Proteasome 26S subunit, ATPase 5 (PSMC5) in Chlorocebus sabaeus

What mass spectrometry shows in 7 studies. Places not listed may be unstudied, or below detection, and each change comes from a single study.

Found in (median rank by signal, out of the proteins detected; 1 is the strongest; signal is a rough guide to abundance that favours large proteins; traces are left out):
Vero E6 cells (Chlorocebus sabaeus with Severe acute respiratory syndrome coronavirus 2)  #440 of 2900 (6 studies, 340 to 990)
Vero E6 cells  #810 of 5100 (2 studies, 790 to 820)
COS-7 cells  #1100 of 7900 (1 study)